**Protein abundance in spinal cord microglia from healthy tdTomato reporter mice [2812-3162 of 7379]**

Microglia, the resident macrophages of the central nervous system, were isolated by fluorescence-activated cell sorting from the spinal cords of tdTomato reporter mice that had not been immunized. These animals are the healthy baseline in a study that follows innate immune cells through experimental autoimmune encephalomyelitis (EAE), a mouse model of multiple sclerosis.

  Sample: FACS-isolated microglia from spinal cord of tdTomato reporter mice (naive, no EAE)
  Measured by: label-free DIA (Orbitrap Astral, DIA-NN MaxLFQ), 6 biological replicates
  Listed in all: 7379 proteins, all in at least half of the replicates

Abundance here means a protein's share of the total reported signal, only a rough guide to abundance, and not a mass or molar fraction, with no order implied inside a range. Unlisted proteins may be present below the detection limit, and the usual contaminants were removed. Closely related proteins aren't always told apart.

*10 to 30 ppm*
gene name	protein name
Abcb1a	ATP-dependent translocase ABCB1
Abcc3	ATP-binding cassette sub-family C member 3
Abcd2	ATP-binding cassette sub-family D member 2
Abcf2	ATP-binding cassette sub-family F member 2
Abraxas1	BRCA1-A complex subunit Abraxas 1
Acbd5	Acyl-CoA-binding domain-containing protein 5
Acod1	Cis-aconitate decarboxylase
Acp6	Lysophosphatidic acid phosphatase type 6
Agpat1	1-acyl-sn-glycerol-3-phosphate acyltransferase alpha
Ak3	GTP:AMP phosphotransferase AK3, mitochondrial
Akap9	A-kinase anchor protein 9
Aldh1a1	Aldehyde dehydrogenase 1A1
Aldh1l1	Cytosolic 10-formyltetrahydrofolate dehydrogenase
Ampd2	AMP deaminase 2
Ap1s1	AP-1 complex subunit sigma-1A
Arfgap2	ADP-ribosylation factor GTPase-activating protein 2
Arfgef1	Brefeldin A-inhibited guanine nucleotide-exchange protein 1
Arid4a	AT-rich interactive domain-containing protein 4A
Arl2	ADP-ribosylation factor-like protein 2
Armc8	Armadillo repeat-containing protein 8
Armt1	Damage-control phosphatase ARMT1
Arpc1a	Actin-related protein 2/3 complex subunit 1A
Arpc5l	Actin-related protein 2/3 complex subunit 5-like protein
Atg5	Autophagy protein 5
Atp5if1	ATPase inhibitor, mitochondrial
Atxn2l	Ataxin-2-like protein
B4galt1	Beta-1,4-galactosyltransferase 1
Bag6	Large proline-rich protein BAG6
Bcl7c	B-cell CLL/lymphoma 7 protein family member C
Bcs1l	Mitochondrial chaperone BCS1
Birc6	Dual E2 ubiquitin-conjugating enzyme/E3 ubiquitin-protein ligase BIRC6
Bloc1s2	Biogenesis of lysosome-related organelles complex 1 subunit 2
Brat1	Integrator complex assembly factor BRAT1
Brd9	Bromodomain-containing protein 9
C9orf72	Guanine nucleotide exchange factor C9orf72 homolog
Ca2	Carbonic anhydrase 2
Capns1	Calpain small subunit 1
Ccdc50	Coiled-coil domain-containing protein 50
Ccdc90b	Coiled-coil domain-containing protein 90B, mitochondrial
Cct6b	T-complex protein 1 subunit zeta-2
Cd34	Hematopoietic progenitor cell antigen CD34
Cd74	H-2 class II histocompatibility antigen gamma chain
Cdk5	Cyclin-dependent kinase 5
Cdk9	Cyclin-dependent kinase 9
Cep170	Centrosomal protein of 170 kDa
Cep250	Centrosome-associated protein CEP250
Cirbp	Cold-inducible RNA-binding protein
Clcn7	H(+)/Cl(-) exchange transporter 7
Clec10a	C-type lectin domain family 10 member A
Clec16a	Protein CLEC16A
Clec7a	C-type lectin domain family 7 member A
Clk3	Dual specificity protein kinase CLK3
Cln5	Bis(monoacylglycero)phosphate synthase CLN5
Clptm1l	Lipid scramblase CLPTM1L
Cluh	Clustered mitochondria protein homolog
Cnot9	CCR4-NOT transcription complex subunit 9
Cnrip1	CB1 cannabinoid receptor-interacting protein 1
Cog4	Conserved oligomeric Golgi complex subunit 4
Commd5	COMM domain-containing protein 5
Cops7a	COP9 signalosome complex subunit 7a
Cops8	COP9 signalosome complex subunit 8
Cox20	Cytochrome c oxidase assembly protein COX20, mitochondrial
Cox7a2	Cytochrome c oxidase subunit 7A2, mitochondrial
Cpox	Oxygen-dependent coproporphyrinogen-III oxidase, mitochondrial
Crkl	Crk-like protein
Crot	Peroxisomal carnitine O-octanoyltransferase
Ctbs	Di-N-acetylchitobiase
Cx3cr1	CX3C chemokine receptor 1
Cyp4f3	Cytochrome P450 4F3
Cyp51a1	Lanosterol 14-alpha demethylase
D8Ertd738e	Leydig cell tumor 10 kDa protein homolog
Dbr1	Lariat debranching enzyme
Dcun1d1	DCN1-like protein 1
Ddx54	ATP-dependent RNA helicase DDX54
Dennd5a	DENN domain-containing protein 5A
Dhx34	Probable ATP-dependent RNA helicase DHX34
Diaph1	Protein diaphanous homolog 1
Dicer1	Endoribonuclease Dicer
Dimt1	Dimethyladenosine transferase
Dmac1	Distal membrane-arm assembly complex protein 1
Dnajb6	DnaJ homolog subfamily B member 6
Dnajc5	DnaJ homolog subfamily C member 5
Dnajc7	DnaJ homolog subfamily C member 7
Dock1	Dedicator of cytokinesis protein 1
Dock7	Dedicator of cytokinesis protein 7
Dpagt1	UDP-N-acetylglucosamine--dolichyl-phosphate N-acetylglucosaminephosphotransferase
Echdc1	Ethylmalonyl-CoA decarboxylase
Ecm1	Extracellular matrix protein 1
Edil3	EGF-like repeat and discoidin I-like domain-containing protein 3
Efl1	Elongation factor-like GTPase 1
Ehd1	EH domain-containing protein 1
Ei24	Etoposide-induced protein 2.4
Eif1a	Eukaryotic translation initiation factor 1A
Eif2b2	Translation initiation factor eIF2B subunit beta
Eif2b5	Translation initiation factor eIF2B subunit epsilon
Elac2	Zinc phosphodiesterase ELAC protein 2
Elmod2	ELMO domain-containing protein 2
Emc3	ER membrane protein complex subunit 3
Emc7	Endoplasmic reticulum membrane protein complex subunit 7
Emc8	ER membrane protein complex subunit 8
Emd	Emerin
Emg1	Ribosomal RNA small subunit methyltransferase NEP1
Eno2	Gamma-enolase
Epn1	Epsin-1
Erbin	Erbin
Ergic2	Endoplasmic reticulum-Golgi intermediate compartment protein 2
Exoc2	Exocyst complex component 2
Exosc6	Exosome complex component MTR3
Ezr	Ezrin
Fam114a1	Protein Noxp20
Fam20b	Glycosaminoglycan xylosylkinase
Fam3a	Protein FAM3A
Fbxo21	F-box only protein 21
Fcgr3	Low affinity immunoglobulin gamma Fc region receptor III
Fcho2	F-BAR domain only protein 2
Fdxr	NADPH:adrenodoxin oxidoreductase, mitochondrial
Fgg	Fibrinogen gamma chain
Fkbp4	Peptidyl-prolyl cis-trans isomerase FKBP4
Fto	Alpha-ketoglutarate-dependent dioxygenase FTO
Fyco1	FYVE and coiled-coil domain-containing protein 1
Gar1	H/ACA ribonucleoprotein complex subunit 1
Gbf1	Golgi-specific brefeldin A-resistance guanine nucleotide exchange factor 1
Gbp6	Guanylate-binding protein 6
Gcat	2-amino-3-ketobutyrate coenzyme A ligase, mitochondrial
Gclm	Glutamate--cysteine ligase regulatory subunit
Gda	Guanine deaminase
Gde1	Glycerophosphodiester phosphodiesterase 1
Gemin5	Gem-associated protein 5
Glrx3	Glutaredoxin-3
Gm12250	Interferon-gamma-inducible GTPase 10
Golga3	Golgin subfamily A member 3
Golim4	Golgi integral membrane protein 4
Gopc	Golgi-associated PDZ and coiled-coil motif-containing protein
Gorasp2	Golgi reassembly-stacking protein 2
Gpatch8	G patch domain-containing protein 8
Gsk3b	Glycogen synthase kinase-3 beta
Gtf3c5	General transcription factor 3C polypeptide 5
Hagh	Hydroxyacylglutathione hydrolase, mitochondrial
Hectd1	E3 ubiquitin-protein ligase HECTD1
Hgs	Hepatocyte growth factor-regulated tyrosine kinase substrate
Hook3	Protein Hook homolog 3
Hspa14	Heat shock 70 kDa protein 14
Impdh2	Inosine-5'-monophosphate dehydrogenase 2
Inpp1	Inositol polyphosphate 1-phosphatase
Inpp4a	Inositol polyphosphate-4-phosphatase type I A
Ints11	Integrator complex subunit 11
Ints7	Integrator complex subunit 7
Ipo8	Importin-8
Itih2	Inter-alpha-trypsin inhibitor heavy chain H2
Itsn2	Intersectin-2
Kat7	Histone acetyltransferase KAT7
Kdm2a	Lysine-specific demethylase 2A
Kdsr	3-ketodihydrosphingosine reductase
Lamtor5	Ragulator complex protein LAMTOR5
Ldah	Lipid droplet-associated hydrolase
Lemd3	Inner nuclear membrane protein Man1
Limd2	LIM domain-containing protein 2
Lonp2	Lon protease homolog 2, peroxisomal
Lrpap1	Alpha-2-macroglobulin receptor-associated protein
Lrrc57	Leucine-rich repeat-containing protein 57
Lyplal1	Lysophospholipase-like protein 1
Lzic	Protein LZIC
Mag	Myelin-associated glycoprotein
Man1b1	Endoplasmic reticulum mannosyl-oligosaccharide 1,2-alpha-mannosidase
Marchf5	E3 ubiquitin-protein ligase MARCHF5
Mcm3	DNA replication licensing factor MCM3
Mcm4	DNA replication licensing factor MCM4
Mcm7	DNA replication licensing factor MCM7
Med1	Mediator of RNA polymerase II transcription subunit 1
Mertk	Tyrosine-protein kinase Mer
Mfn1	Mitofusin-1
Mga	MAX gene-associated protein
Mgat1	Alpha-1,3-mannosyl-glycoprotein 2-beta-N-acetylglucosaminyltransferase
Mgst3	Glutathione S-transferase 3, mitochondrial
Mia3	Transport and Golgi organization protein 1 homolog
Mindy2	Ubiquitin carboxyl-terminal hydrolase MINDY-2
Mipep	Mitochondrial intermediate peptidase
Mknk1	MAP kinase-interacting serine/threonine-protein kinase 1
Mob2	MOB kinase activator 2
Mospd2	Motile sperm domain-containing protein 2
Mt-Cyb	Cytochrome b
Mta3	Metastasis-associated protein MTA3
Mtcl2	Microtubule cross-linking factor 2
Mtco1	Cytochrome c oxidase subunit 1
Mtmr9	Myotubularin-related protein 9
Mtx1	Metaxin-1
Mug1	Murinoglobulin-1
Myd88	Myeloid differentiation primary response protein MyD88
Myg1	MYG1 exonuclease
Nagpa	N-acetylglucosamine-1-phosphodiester alpha-N-acetylglucosaminidase
Nat2	Arylamine N-acetyltransferase 2
Ncan	Neurocan core protein
Ndrg2	Protein NDRG2
Ndufa7	NADH dehydrogenase [ubiquinone] 1 alpha subcomplex subunit 7
Ndufb9	NADH dehydrogenase [ubiquinone] 1 beta subcomplex subunit 9
Ndufs4	NADH dehydrogenase [ubiquinone] iron-sulfur protein 4, mitochondrial
Ndufs5	NADH dehydrogenase [ubiquinone] iron-sulfur protein 5
Ndufs6	NADH dehydrogenase [ubiquinone] iron-sulfur protein 6, mitochondrial
Ndufv2	NADH dehydrogenase [ubiquinone] flavoprotein 2, mitochondrial
Nf1	Neurofibromin
Nhp2	H/ACA ribonucleoprotein complex subunit 2
Nifk	MKI67 FHA domain-interacting nucleolar phosphoprotein
Nip7	60S ribosome subunit biogenesis protein NIP7 homolog
Noc2l	Nucleolar complex protein 2 homolog
Nol11	Nucleolar protein 11
Nol9	Polynucleotide 5'-hydroxyl-kinase NOL9
Npc2	NPC intracellular cholesterol transporter 2
Nrp1	Neuropilin-1
Nsdhl	Sterol-4-alpha-carboxylate 3-dehydrogenase, decarboxylating
Nt5c2	Cytosolic purine 5'-nucleotidase
Nudt14	Uridine diphosphate glucose pyrophosphatase NUDT14
Nup153	Nuclear pore complex protein Nup153
Opa3	Optic atrophy 3 protein homolog
Osbpl1a	Oxysterol-binding protein-related protein 1
Osbpl8	Oxysterol-binding protein-related protein 8
Paip1	Polyadenylate-binding protein-interacting protein 1
Parp9	Protein mono-ADP-ribosyltransferase PARP9
Paxbp1	PAX3- and PAX7-binding protein 1
Pcf11	Pre-mRNA cleavage complex 2 protein Pcf11
Pdcd5	Programmed cell death protein 5
Pdcd6	Programmed cell death protein 6
Pdlim5	PDZ and LIM domain protein 5
Pex11b	Peroxisomal membrane protein 11B
Pex14	Peroxisomal membrane protein PEX14
Pfkfb2	6-phosphofructo-2-kinase/fructose-2,6-bisphosphatase 2
Pfn2	Profilin-2
Phip	PH-interacting protein
Pi4ka	Phosphatidylinositol 4-kinase alpha
Pik3c3	Phosphatidylinositol 3-kinase catalytic subunit type 3
Plbd1	Phospholipase B-like 1
Plbd2	Putative phospholipase B-like 2
Plcd1	1-phosphatidylinositol 4,5-bisphosphate phosphodiesterase delta-1
Plec	Plectin
Plrg1	Pleiotropic regulator 1
Poglut1	Protein O-glucosyltransferase 1
Pogz	Pogo transposable element with ZNF domain
Ppa1	Inorganic pyrophosphatase
Ppa2	Inorganic pyrophosphatase 2, mitochondrial
Ppme1	Protein phosphatase methylesterase 1
Ppp2r5c	Serine/threonine-protein phosphatase 2A 56 kDa regulatory subunit gamma isoform
Ppp4r2	Serine/threonine-protein phosphatase 4 regulatory subunit 2
Prmt5	Protein arginine N-methyltransferase 5
Prpf40b	Pre-mRNA-processing factor 40 homolog B
Prune2	Protein prune homolog 2
Psmg1	Proteasome assembly chaperone 1
Ptpmt1	Phosphatidylglycerophosphatase and protein-tyrosine phosphatase 1
Ptpra	Receptor-type tyrosine-protein phosphatase alpha
Pum2	Pumilio homolog 2
Pus7	Pseudouridylate synthase 7 homolog
Pwp1	Periodic tryptophan protein 1 homolog
Pwwp3a	PWWP domain-containing DNA repair factor 3A
Pycr3	Pyrroline-5-carboxylate reductase 3
Pzp	Pregnancy zone protein
Rab12	Ras-related protein Rab-12
Rad23b	UV excision repair protein RAD23 homolog B
Rbbp6	E3 ubiquitin-protein ligase RBBP6
Rbm22	Pre-mRNA-splicing factor RBM22
Rbm33	RNA-binding protein 33
Rcl1	RNA 3'-terminal phosphate cyclase-like protein
Rhbdf2	Inactive rhomboid protein 2
Rhot2	Mitochondrial Rho GTPase 2
Rilpl1	RILP-like protein 1
Rint1	RAD50-interacting protein 1
Ripk1	Receptor-interacting serine/threonine-protein kinase 1
Rpp40	Ribonuclease P protein subunit p40
Rras2	Ras-related protein R-Ras2
Rrp1	Ribosomal RNA processing protein 1 homolog A
Saraf	Store-operated calcium entry-associated regulatory factor
Sec24a	Protein transport protein Sec24A
Septin10	Septin-10
Setd1a	Histone-lysine N-methyltransferase SETD1A
Shprh	E3 ubiquitin-protein ligase SHPRH
Sipa1l1	Signal-induced proliferation-associated 1-like protein 1
Slc12a5	Solute carrier family 12 member 5
Slc12a6	Solute carrier family 12 member 6
Slc16a3	Monocarboxylate transporter 4
Slc30a7	Zinc transporter 7
Slc35f6	Solute carrier family 35 member F6
Slc7a5	Large neutral amino acids transporter small subunit 1
Snrpb2	U2 small nuclear ribonucleoprotein B''
Sp100	Nuclear autoantigen Sp-100
Sp3	Transcription factor Sp3
Spg21	Maspardin
Spryd4	SPRY domain-containing protein 4
Srd5a3	Polyprenal reductase
Srek1ip1	Protein SREK1IP1
Srp14	Signal recognition particle 14 kDa protein
Srpk1	SRSF protein kinase 1
Stard3	StAR-related lipid transfer protein 3
Steap3	Metalloreductase STEAP3
Stk11ip	Serine/threonine-protein kinase 11-interacting protein
Strn3	Striatin-3
Syn1	Synapsin-1
Taf3	Transcription initiation factor TFIID subunit 3
Tbc1d22a	TBC1 domain family member 22A
Tbca	Tubulin-specific chaperone A
Tbl3	Transducin beta-like protein 3
Tbpl1	TATA box-binding protein-like 1
Tdrd7	Tudor domain-containing protein 7
Tes	Testin
Tex10	Testis-expressed protein 10
Tfam	Transcription factor A, mitochondrial
Thyn1	Thymocyte nuclear protein 1
Timm17b	Mitochondrial import inner membrane translocase subunit Tim17-B
Tkfc	Triokinase/FMN cyclase
Tle4	Transducin-like enhancer protein 4
Tmem104	Transmembrane protein 104
Tmem106b	Transmembrane protein 106B
Tmem41b	Transmembrane protein 41B
Tmem9b	Transmembrane protein 9B
Tmf1	TATA element modulatory factor
Tnpo3	Transportin-3
Traf2	TNF receptor-associated factor 2
Tram1	Translocating chain-associated membrane protein 1
Trappc6b	Trafficking protein particle complex subunit 6B
Trappc9	Trafficking protein particle complex subunit 9
Trex1	Three-prime repair exonuclease 1
Trmt112	Multifunctional methyltransferase subunit TRM112-like protein
Trrap	Transformation/transcription domain-associated protein
Tubg1	Tubulin gamma-1 chain
Txndc5	Thioredoxin domain-containing protein 5
Tyk2	Non-receptor tyrosine-protein kinase TYK2
Ubap2l	Ubiquitin-associated protein 2-like
Ube2v1	Ubiquitin-conjugating enzyme E2 variant 1
Ube3a	Ubiquitin-protein ligase E3A
Ubl5	Ubiquitin-like protein 5
Uchl5	Ubiquitin carboxyl-terminal hydrolase isozyme L5
Ufd1	Ubiquitin recognition factor in ER-associated degradation protein 1
Ulk3	Serine/threonine-protein kinase ULK3
Urod	Uroporphyrinogen decarboxylase
Usp10	Ubiquitin carboxyl-terminal hydrolase 10
Vamp4	Vesicle-associated membrane protein 4
Vcl	Vinculin
Vma21	Vacuolar ATPase assembly integral membrane protein Vma21
Vps13c	Intermembrane lipid transfer protein VPS13C
Vps53	Vacuolar protein sorting-associated protein 53 homolog
Wdr77	Methylosome protein WDR77
Wdr91	WD repeat-containing protein 91
Wrnip1	ATPase WRNIP1
Xdh	Xanthine dehydrogenase/oxidase
Xpot	Exportin-T
Yipf5	Protein YIPF5
Yipf6	Protein YIPF6
Ypel5	Protein yippee-like 5
Zbtb8os	Protein archease
Zeb2	Zinc finger E-box-binding homeobox 2
Zftraf1	Zinc finger TRAF-type-containing protein 1
Zfx	Zinc finger X-chromosomal protein
Zfyve26	Zinc finger FYVE domain-containing protein 26
Zmiz1	Zinc finger MIZ domain-containing protein 1
Znfx1	NFX1-type zinc finger-containing protein 1